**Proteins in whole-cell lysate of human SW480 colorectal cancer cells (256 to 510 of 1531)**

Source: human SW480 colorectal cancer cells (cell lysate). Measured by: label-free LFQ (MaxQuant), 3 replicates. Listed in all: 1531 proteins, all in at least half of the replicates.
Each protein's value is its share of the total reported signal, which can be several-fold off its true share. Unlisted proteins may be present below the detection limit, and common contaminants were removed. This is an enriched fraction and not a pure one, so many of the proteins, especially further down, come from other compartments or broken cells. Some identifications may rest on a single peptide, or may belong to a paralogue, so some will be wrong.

  RAC1 | 680 ppm
  DDX3X | 680 ppm
  RBMX | 680 ppm
  HPRT1 | 680 ppm
  PGD | 680 ppm
  CAP1 | 680 ppm
  IPO7 | 680 ppm
  S100A4 | 680 ppm
  PPP2R1A | 670 ppm
  HSPA4 | 670 ppm
  RPL17 | 660 ppm
  MCM3 | 660 ppm
  SNRPD2 | 660 ppm
  HMGB2 | 660 ppm
  SRSF1 | 650 ppm
  CACYBP | 650 ppm
  S100A10 | 650 ppm
  EIF3A | 650 ppm
  PSMA7 | 650 ppm
  MYH10 | 640 ppm
  PDCD6IP | 640 ppm
  RAB10 | 640 ppm
  RPL35 | 640 ppm
  RPL14 | 630 ppm
  NACA | 630 ppm
  PSAT1 | 630 ppm
  NQO1 | 630 ppm
  FBL | 630 ppm
  VCL | 630 ppm
  SRSF3 | 630 ppm
  RPL30 | 630 ppm
  XPO1 | 630 ppm
  FUBP1 | 630 ppm
  HNRNPAB | 620 ppm
  SOD1 | 620 ppm
  PRPF19 | 620 ppm
  SND1 | 620 ppm
  EIF2S3 | 620 ppm
  SNRNP200 | 610 ppm
  ACLY | 610 ppm
  RAB7A | 610 ppm
  GLUD1 | 610 ppm
  MACROH2A1 | 610 ppm
  DHX15 | 600 ppm
  PSMA1 | 600 ppm
  RAB1A | 600 ppm
  RHOA | 590 ppm
  HNRNPA0 | 590 ppm
  RPL11 | 590 ppm
  PFAS | 590 ppm
  RPL27A | 590 ppm
  GART | 590 ppm
  RCC2 | 590 ppm
  RANBP1 | 590 ppm
  MCM6 | 580 ppm
  CORO1C | 580 ppm
  CLIC4 | 570 ppm
  LGALS3 | 560 ppm
  TLN1 | 560 ppm
  RPL26 | 550 ppm
  GARS1 | 550 ppm
  SNRPD3 | 550 ppm
  RPL24 | 550 ppm
  RAB11B | 540 ppm
  RPN2 | 540 ppm
  SUPT16H | 540 ppm
  BTF3 | 540 ppm
  SSRP1 | 540 ppm
  SF3B1 | 540 ppm
  DARS1 | 540 ppm
  MIF | 540 ppm
  LRRC59 | 530 ppm
  ST13 | 530 ppm
  MDH1 | 530 ppm
  MCM4 | 530 ppm
  ARPC4-TTLL3 | 530 ppm
  CAPNS1 | 520 ppm
  PSMA6 | 520 ppm
  NASP | 520 ppm
  CTNNA1 | 520 ppm
  ARPC2 | 520 ppm
  COTL1 | 510 ppm
  BSG | 510 ppm
  CAPZA1 | 500 ppm
  CAPZB | 500 ppm
  EIF2S1 | 500 ppm
  IMMT | 500 ppm
  G3BP1 | 500 ppm
  MYL12A | 490 ppm
  CAND1 | 490 ppm
  CHORDC1 | 490 ppm
  FABP5 | 480 ppm
  APRT | 480 ppm
  DSTN | 480 ppm
  DDB1 | 480 ppm
  MCM2 | 480 ppm
  MAPRE1 | 470 ppm
  RPL32 | 470 ppm
  LMNB1 | 470 ppm
  SERBP1 | 470 ppm
  ANP32A | 470 ppm
  MCM7 | 470 ppm
  ANP32B | 470 ppm
  ALYREF | 470 ppm
  RPL28 | 470 ppm
  S100A11 | 470 ppm
  NES | 470 ppm
  PRKCSH | 460 ppm
  PYGL | 460 ppm
  OLA1 | 460 ppm
  GNAI2 | 460 ppm
  RPS26 | 460 ppm
  EIF3B | 460 ppm
  PRDX3 | 460 ppm
  IARS1 | 450 ppm
  KHSRP | 450 ppm
  RALY | 450 ppm
  AHNAK | 450 ppm
  EFTUD2 | 450 ppm
  LASP1 | 450 ppm
  HNRNPH3 | 450 ppm
  ANXA11 | 440 ppm
  CRABP2 | 440 ppm
  SFN | 440 ppm
  PDIA6 | 440 ppm
  HNRNPUL2 | 440 ppm
  SEPTIN9 | 440 ppm
  RCN1 | 430 ppm
  ACADVL | 430 ppm
  SLC25A3 | 430 ppm
  CYCS | 430 ppm
  SNRPN | 430 ppm
  CDC42 | 430 ppm
  RPL35A | 430 ppm
  DPYSL3 | 420 ppm
  HDGF | 420 ppm
  GNB1 | 420 ppm
  RPL19 | 420 ppm
  PSMA5 | 420 ppm
  NUP205 | 420 ppm
  ARF1 | 420 ppm
  MCM5 | 420 ppm
  YARS1 | 420 ppm
  TNS3 | 410 ppm
  STMN1 | 410 ppm
  EIF4G1 | 410 ppm
  PSMA4 | 410 ppm
  EIF4H | 410 ppm
  HINT1 | 410 ppm
  UBE2N | 410 ppm
  PSME1 | 410 ppm
  HADHA | 410 ppm
  PSMA2 | 400 ppm
  ETFB | 400 ppm
  PSMD2 | 400 ppm
  RRM1 | 400 ppm
  HYOU1 | 400 ppm
  RPL22 | 400 ppm
  EPRS1 | 400 ppm
  ACTR2 | 400 ppm
  AIFM1 | 400 ppm
  GSTO1 | 390 ppm
  COPA | 390 ppm
  TXNDC17 | 390 ppm
  CYB5B | 390 ppm
  TRAP1 | 390 ppm
  CD9 | 390 ppm
  DDX19A | 390 ppm
  RUVBL2 | 380 ppm
  HSD17B12 | 380 ppm
  CNN2 | 380 ppm
  ELAVL1 | 380 ppm
  RAB5C | 380 ppm
  CSTB | 380 ppm
  DDOST | 380 ppm
  GTF2I | 380 ppm
  SSBP1 | 380 ppm
  HMGA1 | 370 ppm
  SNRPD1 | 370 ppm
  TUBA1C | 370 ppm
  SF3B2 | 370 ppm
  CTTN | 370 ppm
  CDK1 | 360 ppm
  U2AF2 | 360 ppm
  KPNA2 | 360 ppm
  AK2 | 360 ppm
  PSME3 | 360 ppm
  RBBP7 | 360 ppm
  PRMT1 | 360 ppm
  H2AC6 | 360 ppm
  CBR1 | 360 ppm
  PSMD11 | 360 ppm
  EIF3F | 350 ppm
  CAPRIN1 | 350 ppm
  FEN1 | 350 ppm
  PSMA3 | 350 ppm
  ESYT1 | 350 ppm
  COPB1 | 350 ppm
  SRSF7 | 350 ppm
  ATP1B3 | 350 ppm
  RAB6A | 350 ppm
  MARS1 | 340 ppm
  G6PD | 340 ppm
  DUT | 340 ppm
  DDX1 | 340 ppm
  TUBA4A | 340 ppm
  PAK2 | 330 ppm
  TUBB2B | 330 ppm, seen in 2 of 3
  AP2B1 | 330 ppm
  LTA4H | 330 ppm
  H2AZ2 | 320 ppm
  PPP2CA | 320 ppm
  MAT2A | 320 ppm
  PSMD3 | 320 ppm
  EIF4A3 | 320 ppm
  PFKP | 320 ppm
  PSMC5 | 320 ppm
  UBE2I | 310 ppm
  ALDH18A1 | 310 ppm
  TOP2A | 310 ppm
  RPL31 | 310 ppm
  CORO1B | 310 ppm
  PRDX5 | 310 ppm
  DBN1 | 310 ppm
  ATP5PO | 310 ppm
  COPG1 | 310 ppm
  ERH | 310 ppm
  FUS | 310 ppm
  KHDRBS1 | 310 ppm
  TXNDC5 | 310 ppm
  PNP | 300 ppm
  EIF1AX | 300 ppm
  PSMB5 | 300 ppm
  RPS27 | 300 ppm
  ARPC1B | 300 ppm
  VARS1 | 300 ppm
  DSP | 300 ppm
  NUDC | 290 ppm
  ETFA | 290 ppm
  SNRPA1 | 290 ppm
  RPS10 | 290 ppm
  S100A2 | 290 ppm
  AHSA1 | 290 ppm
  CHD4 | 290 ppm
  PSMC2 | 290 ppm
  RPL36 | 290 ppm
  PYGB | 290 ppm
  STRAP | 290 ppm
  NUDT21 | 290 ppm
  DNAJA1 | 290 ppm
  TOP1 | 290 ppm
  CTSD | 280 ppm
  ERP29 | 280 ppm
  PSME2 | 280 ppm
  PAFAH1B3 | 280 ppm